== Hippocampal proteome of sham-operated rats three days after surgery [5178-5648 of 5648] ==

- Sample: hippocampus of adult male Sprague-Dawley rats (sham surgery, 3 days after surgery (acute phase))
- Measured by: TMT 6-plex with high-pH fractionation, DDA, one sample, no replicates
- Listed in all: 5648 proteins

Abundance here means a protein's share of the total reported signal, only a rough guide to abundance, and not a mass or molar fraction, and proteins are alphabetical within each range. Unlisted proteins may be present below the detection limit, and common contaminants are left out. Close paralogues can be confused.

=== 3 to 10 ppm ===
Gene	Protein name
A0A0G2JW13	
Aars2	Alanine--tRNA ligase, mitochondrial
Abca7	ATP-binding cassette sub-family A member 7
Abcd1	ATP-binding cassette sub-family D member 1
Abtb3	Ankyrin repeat- and BTB/POZ domain-containing protein 3
Acad10	Acyl-CoA dehydrogenase family, member 10
Acsl5	Long-chain-fatty-acid--CoA ligase 5
Adarb1	Double-stranded RNA-specific editase 1
Adck5	AarF domain containing kinase 5
Afg1l	AFG1-like ATPase
Aida	Axin interactor, dorsalization-associated protein
Ak2	Adenylate kinase 2, mitochondrial
Akap13	A-kinase anchor protein 13
Ankhd1	
Ano8	Anoctamin
Apcs	Serum amyloid P-component
Arhgap10	Rho GTPase activating protein 10
Arih2	E3 ubiquitin-protein ligase ARIH2
Ash2l	ASH2 like histone lysine methyltransferase complex subunit
Asmt	Acetylserotonin O-methyltransferase
Atxn7l3b	
Aup1	Lipid droplet-regulating VLDL assembly factor AUP1
Bag4	BAG family molecular chaperone regulator 4
Bax	Apoptosis regulator BAX
Bcl11a	BCL11 transcription factor A
Bcl9l	BCL9 like
Bgn	Biglycan
Borcs6	BLOC-1-related complex subunit 6
Brcc3	Lys-63-specific deubiquitinase BRCC36
Btf3	Transcription factor BTF3
C1qc	Complement C1q subcomponent subunit C
C9	Complement component C9
C9h2orf69	Similar to human chromosome 2 open reading frame 69
Cachd1	VWFA and cache domain-containing protein 1
Cacna1i	Voltage-dependent T-type calcium channel subunit alpha-1I
Cacng3	Voltage-dependent calcium channel gamma-3 subunit
Cacng4	Voltage-dependent calcium channel gamma-4 subunit
Cant1	Soluble calcium-activated nucleotidase 1
Ccdc25	Coiled-coil domain-containing protein 25
Ccdc28b	Ccdc28b protein
Ccdc9	Coiled-coil domain containing 9
Cd2bp2	CD2 antigen cytoplasmic tail-binding protein 2
Cdc40	Pre-mRNA-processing factor 17
Cdh5	Cadherin-5
Cdr2l	Cerebellar degeneration-related protein 2-like
Cep41	Centrosomal protein of 41 kDa
Chka	Choline kinase alpha
Chmp5	Charged multivesicular body protein 5
Chn2	Beta-chimaerin
Cmc2	COX assembly mitochondrial protein
Cnpy4	Canopy 4 homolog (Zebrafish)
Cog1	Conserved oligomeric Golgi complex subunit 1
Col14a1	Collagen alpha-1(XIV) chain
Coq4	Ubiquinone biosynthesis protein COQ4 homolog, mitochondrial
Coq9	Ubiquinone biosynthesis protein COQ9, mitochondrial
Cox14	Cytochrome c oxidase assembly protein COX14
Csmd1	Multiple domain complement regulator 1
Csrp2	Cysteine and glycine-rich protein 2
Ctbs	Di-N-acetylchitobiase
Cwf19l1	CWF19-like protein 1
Cyb5r4	Cytochrome b5 reductase 4
Cybb	NADPH oxidase 2
Depdc5	GATOR1 complex protein DEPDC5
Dhx16	Pre-mRNA-splicing factor ATP-dependent RNA helicase DHX16
Dnttip1	Deoxynucleotidyltransferase terminal-interacting protein 1
Dock5	Dedicator of cytokinesis 5
Dpf1	Zinc finger protein neuro-d4
Dus3l	tRNA-dihydrouridine(47) synthase [NAD(P)(+)]-like
Dusp14	Dual specificity phosphatase 14
Dvl3	Dishevelled segment polarity protein 3
Dzank1	Double zinc ribbon and ankyrin repeat-containing protein 1
Eef1akmt1	EEF1A lysine methyltransferase 1
Egln1	Egl nine homolog 1
Eif2b1	Translation initiation factor eIF2B subunit alpha
Eif2b2	Translation initiation factor eIF2B subunit beta
Endog	
Enpp4	bis(5'-adenosyl)-triphosphatase
Erg28	Ergosterol biosynthesis 28 homolog
Evi5	Ecotropic viral integration site 5
Exosc5	Exosome component 5
Exosc6	Exosome complex component MTR3
Exosc7	Ribosomal RNA-processing protein 42
Fam110b	Protein FAM110B
Fam20b	FAM20B, glycosaminoglycan xylosylkinase
Fam234a	Protein FAM234A
Fars2	Phenylalanine--tRNA ligase, mitochondrial
Fbxw17	F-box and WD-40 domain protein 17
Fcgrt	IgG receptor FcRn large subunit p51
Fdx2	Ferredoxin-2, mitochondrial
Fgf13	Fibroblast growth factor 13
Fhip2b	FHF complex subunit HOOK interacting protein 2B
Fhit	Bis(5'-adenosyl)-triphosphatase
Fip1l1	Pre-mRNA 3'-end-processing factor FIP1
Flrt2	Leucine-rich repeat transmembrane protein FLRT2
Flrt3	Leucine-rich repeat transmembrane protein FLRT3
Fmo1	Flavin-containing monooxygenase 1
Foxk1	Forkhead box protein K1
Fv1	Friend virus susceptibility 1
Gabpa	GA binding protein transcription factor subunit alpha
Gamt	Guanidinoacetate N-methyltransferase
Gfod2	Gfo/Idh/MocA-like oxidoreductase domain containing 2
Ggt1	Glutathione hydrolase 1 proenzyme
Gid4	GID4 protein
Glrx2	Glutaredoxin-2, mitochondrial
Gls2	Glutaminase liver isoform, mitochondrial
Glyctk	Glycerate kinase
Golt1b	Golgi transport 1B
Gprin2	G protein regulated inducer of neurite outgrowth 2
Gria4	Glutamate receptor
Gtf2b	Transcription initiation factor IIB
Hcls1	Hematopoietic lineage cell-specific protein
Hddc2	5'-deoxynucleotidase HDDC2
Hmg20a	High mobility group protein 20A
Hrh1	Histamine H1 receptor
Ifi47	Interferon gamma inducible protein 1
Igsf3	Immunoglobulin superfamily member 3
Ilvbl	2-hydroxyacyl-CoA lyase 2
Inmt	Indolethylamine N-methyltransferase
Ipcef1	Interactor protein for cytohesin exchange factors 1
Ipo8	Importin 8
Iqcb1	IQ motif containing B1
Irf2bpl	Probable E3 ubiquitin-protein ligase IRF2BPL
Itga3	Integrin alpha-3
Jmy	Junction mediating and regulatory protein, p53 cofactor
Kank1	KN motif and ankyrin repeat domains 1
Kbtbd3	Kelch repeat and BTB domain containing 3
Kcna3	Potassium voltage-gated channel subfamily A member 3
Kcnb1	Potassium voltage-gated channel subfamily B member 1
Kcnd3	A-type voltage-gated potassium channel KCND3
Kcnip3	Calsenilin
Kcnj3	G protein-activated inward rectifier potassium channel 1
Kcnt2	Potassium channel subfamily T member 2
Kctd6	Potassium channel tetramerization domain containing 6
Kdsr	3-ketodihydrosphingosine reductase
Kiaa0319l	KIAA0319 like
Kif3c	Kinesin-like protein KIF3C
Lancl3	LanC-like protein 3
Large1	LARGE xylosyl- and glucuronyltransferase 1
Ldah	Lipid droplet-associated hydrolase
Lemd2	LEM domain containing 2
Lgals5/Lgals9	Galectin-5
Lgals8	Galectin-8
LOC690871	
Lonp2	Lon protease homolog 2, peroxisomal
Lonrf2	LON peptidase N-terminal domain and ring finger 2
Lpcat1	Lysophosphatidylcholine acyltransferase 1
Lpin2	phosphatidate phosphatase
Lrfn5	Leucine-rich repeat and fibronectin type-III domain-containing protein 5
Lrrc45	LOC688318 protein
Lrrc49	Leucine-rich repeat-containing protein 49
Lrrn1	Leucine-rich repeat neuronal protein 1
Lrtm2	Leucine-rich repeats and transmembrane domains 2
Lsm14b	LSM family member 14B
Lsmd1	N-alpha-acetyltransferase 38, NatC auxiliary subunit
Lss	Lanosterol synthase
Lyst	Lysosomal trafficking regulator
Magi3	Membrane-associated guanylate kinase, WW and PDZ domain-containing protein 3
Mal2	MAL2A
Man1a2	alpha-1,2-Mannosidase
Man2a1	Alpha-mannosidase 2
Map1	T-kininogen 1
Map3k4	Mitogen-activated protein kinase kinase kinase 4
Mcf2l	Guanine nucleotide exchange factor DBS
Mecr	Enoyl-[acyl-carrier-protein] reductase, mitochondrial
Mef2d	Myocyte-specific enhancer factor 2D
Mettl14	N(6)-adenosine-methyltransferase non-catalytic subunit METTL14
Micall1	MICAL-like protein 1
Miga1	Mitoguardin 1
Mipep	Mitochondrial intermediate peptidase
Mix23	Protein MIX23
Morn4	MORN repeat-containing protein 4
Mpo	Myeloperoxidase
Mroh1	Maestro heat-like repeat family member 1
Mrpl16	Large ribosomal subunit protein uL16m
Mrpl2	Large ribosomal subunit protein uL2m
Mrpl32	Large ribosomal subunit protein bL32m
Mtrex	Exosome RNA helicase MTR4
Myo1f	Myosin IF
Nasp	Nuclear autoantigenic sperm protein
Nat1/Nat2	Arylamine N-acetyltransferase 1
Nat14	
Ncor2	Nuclear receptor co-repressor 2
Ndn	Necdin homolog (Mouse)
Nek9	non-specific serine/threonine protein kinase
Nelfb	Negative elongation factor complex member B
Nelfe	Negative elongation factor E
Nfat5	Nuclear factor of activated T-cells 5
Nfkb1	Nuclear factor NF-kappa-B p105 subunit
Nfyc	Nuclear transcription factor Y subunit gamma
Nhp2	
Nif3l1	NIF3-like protein 1
Nipa1	NIPA magnesium transporter 1
Nmnat1	Nicotinamide-nucleotide adenylyltransferase
Nos1ap	Carboxyl-terminal PDZ ligand of neuronal nitric oxide synthase protein
Nphp1	Nephrocystin-1
Npl	N-acetylneuraminate lyase
Nprl3	GATOR complex protein NPRL3
Nsdhl	Sterol-4-alpha-carboxylate 3-dehydrogenase, decarboxylating
Nt5dc2	5'-nucleotidase domain-containing protein 2
Nup54	Nuclear pore complex protein Nup54
Ogfr	Opioid growth factor receptor
Ormdl3	ORM1-like protein 3
Otub2	ubiquitinyl hydrolase 1
Otud4	ubiquitinyl hydrolase 1
Otud7a	ubiquitinyl hydrolase 1
P20767	Ig lambda-2 chain C region
Pafah2	Platelet-activating factor acetylhydrolase 2, cytoplasmic
Pank1	pantothenate kinase
Pank2	Pantothenate kinase 2
Pard3	Partitioning defective 3 homolog
Parva	Alpha-parvin
Pcdhac2	Cadherin-related neuronal receptor c2
Pcnx3	Pecanex-like protein
Pde4dip	Myomegalin
Pdf	Peptide deformylase
Pds5a	Sister chromatid cohesion protein PDS5 homolog A
Pex5	Peroxisomal targeting signal 1 receptor
Pgghg	Protein-glucosylgalactosylhydroxylysine glucosidase
Phf3	PHD finger protein 3
Pitpnm3	Membrane-associated phosphatidylinositol transfer protein 3
Pkn2	Serine/threonine-protein kinase N2
Plaat3	Phospholipase A and acyltransferase 3
Plcb4	1-phosphatidylinositol 4,5-bisphosphate phosphodiesterase beta-4
Plekhf1	Pleckstrin homology domain-containing family F member 1
Plekhm2	Pleckstrin homology domain-containing family M member 2
Plod3	Multifunctional procollagen lysine hydroxylase and glycosyltransferase LH3
Plxnd1	Plexin-D1
Ppm1k	Protein phosphatase Mn(2+)-dependent 1K
Ppox	Amine oxidase
Ppp1r14a	Protein phosphatase 1 regulatory subunit 14A
Ppp4r3a	Protein phosphatase 4, regulatory subunit 3A
Psme3ip1	NEFA-interacting nuclear protein NIP30
Ptbp3	Polypyrimidine tract-binding protein 3
Ptpn3	Tyrosine-protein phosphatase non-receptor type
Ptprt	Protein-tyrosine-phosphatase
Ptx3	Pentraxin 3
Q642A4	UPF0598 protein C8orf82 homolog
Q6AY72	UPF0449 protein C19orf25 homolog
Rab40c	small monomeric GTPase
Rabif	Guanine nucleotide exchange factor MSS4
Ralgps1	Ras-specific guanine nucleotide-releasing factor RalGPS1
Rars2	Probable arginine--tRNA ligase, mitochondrial
Rasgrp2	RAS guanyl-releasing protein 2
Raver1	Ribonucleoprotein PTB-binding 1
Rbm6	RNA binding motif protein 6
Rbms1	RNA-binding motif, single-stranded-interacting protein 1
Retreg1	Reticulophagy regulator 1
Rgl2	
Rgs10	Regulator of G-protein signaling 10
Rhbdl3	Rhomboid-related protein 3
Rilpl1	RILP-like protein 1
Rnf157	E3 ubiquitin ligase Rnf157
Rnf213	Ring finger protein 213
Rnf25	Ring finger protein 25
Rsf1	Remodeling and spacing factor 1
Rsrc2	Arginine/serine-rich coiled-coil protein 2
RT1-CE16	RT1-CE16 protein
Rtn4ip1	
Rtn4r	Reticulon-4 receptor
Samd4b	Sterile alpha motif domain containing 4B
Samd8	Sphingomyelin synthase-related protein 1
Sanbr	SANT and BTB domain regulator of class switch recombination
Scap	Sterol regulatory element-binding protein cleavage-activating protein
Scn1a	Sodium channel protein type 1 subunit alpha
Sdf2l1	Stromal cell-derived factor 2-like 1
Sergef	Secretion regulating guanine nucleotide exchange factor
Serpina4	Serpin family A member 4
Serpinb1a	Leukocyte elastase inhibitor A
Serpini1	Neuroserpin
Sh3bp5l	
Shc2	SHC-transforming protein 2
Shc3	SHC-transforming protein 3
Sin3a	Paired amphipathic helix protein Sin3a
Sipa1	Signal-induced proliferation-associated protein 1
Slc12a4	Solute carrier family 12 member 4
Slc12a7	Solute carrier family 12 member 7
Slc18a3	Vesicular acetylcholine transporter
Slc23a2	Solute carrier family 23 member 2
Slc25a35	
Slc39a14	Metal cation symporter ZIP14
Slc4a3	Anion exchange protein 3
Slc4a8	Electroneutral sodium bicarbonate exchanger 1
Slc5a3	Sodium/myo-inositol cotransporter
Slc6a4	Sodium-dependent serotonin transporter
Slc6a6	Sodium- and chloride-dependent taurine transporter
Slirp	SRA stem-loop-interacting RNA-binding protein, mitochondrial
Smim7	Small integral membrane protein 7
Smpd4	Sphingomyelin phosphodiesterase 4
Smurf2	HECT-type E3 ubiquitin transferase
Snap23	Synaptosomal-associated protein 23
Snupn	Snurportin-1
Specc1l	Cytospin-A
Spg20	Spg20 protein
Spg21	Maspardin
Spns1	Protein spinster homolog 1
Spred1	
Spry2	Protein sprouty homolog 2
Srek1	Splicing regulatory glutamine/lysine-rich protein 1
Srsf9	Serine/arginine-rich splicing factor 9
Ss18l1	Calcium-responsive transcription coactivator
Ssh2	protein-serine/threonine phosphatase
Stard10	StAR-related lipid transfer domain containing 10
Stk16	Serine/threonine-protein kinase 16
Stk26	non-specific serine/threonine protein kinase
Stk38	non-specific serine/threonine protein kinase
Stom	Stomatin
Supt6h	Transcription elongation factor SPT6
Szt2	SZT2 subunit of KICSTOR complex
Tab2	TGF-beta-activated kinase 1 and MAP3K7-binding protein 2
Tbc1d1	TBC1 domain family member 1
Tbc1d20	
Tbc1d4	TBC1 domain family member 4
Tcf4/Tcf12	Transcription factor 4
Tcof1	Treacle ribosome biogenesis factor 1
Tgfbrap1	Transforming growth factor, beta receptor associated protein 1
Thnsl2	Threonine synthase-like 2
Tiam2	TIAM Rac1 associated GEF 2
Tlcd4	TLC domain containing 4
Tmem120a	Transmembrane protein 120A
Tmem132a	Transmembrane protein 132A
Tmem151a	Transmembrane protein 151A
Tmem186	Transmembrane protein 186
Tmem278	Transmembrane protein 88B
Tmem51	Transmembrane protein 51
Tmem94	Transmembrane protein 94
Tomm40l	Mitochondrial import receptor subunit TOM40B
Tor1a	Torsin-1A
Tp53i11	Tumor protein p53-inducible protein 11
Tpd52l1	Tumor protein D52-like 1
Trim36	Tripartite motif-containing 36
Tspan14	Tetraspanin
Tspan15	Tetraspanin
Ttl	Tubulin--tyrosine ligase
Tubgcp6	Gamma-tubulin complex component 6
Tut7	RNA uridylyltransferase
Ube2e2	
Ube3b	Ubiquitin-protein ligase E3B
Ugt1a6	UDP-glucuronosyltransferase 1A6
Ulk3	Serine/threonine-protein kinase ULK3
Unc119b	Malectin
Unk	Unk zinc finger
Usf1	
Usp25	Ubiquitin carboxyl-terminal hydrolase
Usp35	Ubiquitin carboxyl-terminal hydrolase
Usp45	Ubiquitin carboxyl-terminal hydrolase
Vangl2	Vang-like protein 2
Vhl	von Hippel-Lindau disease tumor suppressor
Vrk1	Serine/threonine-protein kinase VRK1
Vwa5b2	von Willebrand factor A domain containing 5B2
Washc3	WASH complex subunit 3
Wdr17	WD repeat domain 17
Wdr33	WD repeat domain 33
Wdr5	WD repeat-containing protein 5
Xiap	E3 ubiquitin-protein ligase XIAP
Ybx3	Y-box-binding protein 3
Ypel5	Protein yippee-like
Zbtb18	Zinc finger and BTB domain-containing protein 18
Zbtb8os	Protein archease
Zc3h4	Zinc finger CCCH-type containing 4
Zcchc24	Zinc finger CCHC-type containing 24
Zfand1	AN1-type zinc finger protein 1
Zfp330	Zinc finger protein 330
Zfp37	Zinc finger protein 37
Zfp532	Zinc finger protein 532
Zswim8	Zinc finger, SWIM-type containing 8

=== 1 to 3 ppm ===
Gene	Description
Adck1	AarF domain-containing protein kinase 1
Adcyap1	Pituitary adenylate cyclase-activating polypeptide
Ahctf1	AT hook containing transcription factor 1
Alpl	Alkaline phosphatase, tissue-nonspecific isozyme
Ankrd44	Ankyrin repeat domain 44
Arhgap6	Rho GTPase activating protein 6
Arpin	Arpin
Bbs4	Bardet-Biedl syndrome 4
C2	Complement C2
Caly	Neuron-specific vesicular protein calcyon
Camk1	Calcium/calmodulin-dependent protein kinase type 1
Cavin2	Caveolae-associated protein 2
Ccdc43	Coiled-coil domain-containing protein 43
Cdh9	Cadherin 9
Cnep1r1	Nuclear envelope phosphatase-regulatory subunit 1
Cnot10	CCR4-NOT transcription complex subunit 10
Cpeb3	Cytoplasmic polyadenylation element binding protein 3
Cys1	Cystin 1
Dcaf11	DDB1- and CUL4-associated factor 11
Ddx20	Probable ATP-dependent RNA helicase DDX20
Dmap1	DNA methyltransferase 1-associated protein 1
Dock2	Dedicator of cytokinesis 2
Dusp15	Dual specificity protein phosphatase 15
Eef2k	Eukaryotic elongation factor 2 kinase
Efnb1	Ephrin-B1
Eps8l2	Epidermal growth factor receptor kinase substrate 8-like protein 2
Fam117b	Family with sequence similarity 117, member B
Far1	Fatty acyl-CoA reductase 1
Fbxo7	F-box only protein 7
Fchsd2	F-BAR and double SH3 domains protein 2
Gatad2a	GATA zinc finger domain containing 2A
Gpc6	Glypican 6
Gtf2f1	General transcription factor IIF subunit 1
Hif1an	Hypoxia inducible factor 1 subunit alpha inhibitor
Hscb	Iron-sulfur cluster co-chaperone protein HscB
Igh-1a	Ig gamma-2B chain C region
Ighg	Ig gamma-1 chain C region
Kank3	Ankyrin repeat domain 47 (Predicted)
Kcnn3	Small conductance calcium-activated potassium channel protein 3
Khdrbs1	KH domain-containing, RNA-binding, signal transduction-associated protein 1
Klhdc10	Kelch domain-containing protein 10
Lgals3bp	Galectin-3-binding protein
Map2k7	Dual specificity mitogen-activated protein kinase kinase 7
Mcm6	DNA helicase
Mctp1	Multiple C2 and transmembrane domain-containing protein 1
Mdk	Midkine
Mfrp	Membrane frizzled-related protein
Mpp7	MAGUK p55 subfamily member 7
Mrps16	Small ribosomal subunit protein bS16m
Mrps18b	Small ribosomal subunit protein mS40
Mtg2	Mitochondrial ribosome-associated GTPase 2
Mug2	Murinoglobulin-2
Nacc1	Nucleus accumbens-associated protein 1
Nadsyn1	Glutamine-dependent NAD(+) synthetase
Naprt	Nicotinate phosphoribosyltransferase
Ncoa2	Nuclear receptor coactivator 2
Nfix	Nuclear factor 1
Pf4	Platelet factor 4
Pip5k1a	Phosphatidylinositol 4-phosphate 5-kinase type-1 alpha
Pla2g4a	Cytosolic phospholipase A2
Plin2	Perilipin
Pml	PML nuclear body scaffold
Pop1	POP1 homolog, ribonuclease P/MRP subunit
Ppp1r14c	Protein phosphatase 1 regulatory subunit 14C
Rasip1	Ras-interacting protein 1
Rcc1	Regulator of chromosome condensation 1
RGD1311783	
Ripor2	Rho family-interacting cell polarization regulator 2
Rmnd5a	
Rspo2	R-spondin-2
Rtf1	Rtf1, Paf1/RNA polymerase II complex component, homolog (S. cerevisiae)
Scaf1	Splicing factor, arginine/serine-rich 19
Selenof	Selenoprotein F
Sin3b	
Slc13a4	Sodium sulfate cotransporter-2
Slc25a17	Peroxisomal membrane protein PMP34
Slc25a42	Mitochondrial coenzyme A transporter SLC25A42
Slit2	Slit homolog 2 protein
Sorbs3	Vinexin alpha
Spats2l	SPATS2-like protein
Spryd3	SPRY domain containing 3
Tap2	Antigen peptide transporter 2
Tbl1x	
Tdrp	Testis development-related protein
Tfe3	Transcription factor binding to IGHM enhancer 3
Thoc6	THO complex subunit 6 homolog
Timmdc1	Complex I assembly factor TIMMDC1, mitochondrial
Tmtc3	dolichyl-phosphate-mannose--protein mannosyltransferase
Traf6	TNF receptor-associated factor 6
Uaca	Uveal autoantigen with coiled-coil domains and ankyrin repeats
Ubl4a	Ubiquitin-like protein 4A
Ubr5	E3 ubiquitin-protein ligase UBR5
Urm1	Ubiquitin-related modifier 1
Vps37a	
Xpo4	Exportin-4
Yy2	Transcription factor YY2
Zcchc8	Zinc finger CCHC domain-containing protein 8
Zdhhc8	Palmitoyltransferase
Zng1	Zinc-regulated GTPase metalloprotein activator 1
Zyg11b	Zyg-11 family member B, cell cycle regulator

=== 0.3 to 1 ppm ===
Symbol	Name
Ints3	Integrator complex subunit 3
Itpkb	Inositol-trisphosphate 3-kinase B
Rapgef3	Rap guanine nucleotide exchange factor 3
Rwdd4	
Terf2	Terf2 protein
Unc5d	Netrin receptor UNC5D